# mt:ND3 NADH-ubiquinone oxidoreductase chain 3, Drosophila melanogaster

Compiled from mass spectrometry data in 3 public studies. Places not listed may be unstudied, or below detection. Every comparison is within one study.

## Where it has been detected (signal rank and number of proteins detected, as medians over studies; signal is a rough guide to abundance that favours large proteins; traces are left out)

- head | no. 620 of 1000 (1 study)

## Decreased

- P. entomophila infection (16 h) vs uninfected [dissected guts of adult male Drosophila melanogaster]: 1.6× (n=5)
- P. entomophila infection (16 h) vs uninfected [dissected guts of adult female Drosophila melanogaster]: 2.3× (n=5)
- POLγ exonuclease-deficient mtDNA mutator vs tamas wild-type control [whole third instar Drosophila melanogaster larvae]: quantified only in tamas control (n=4)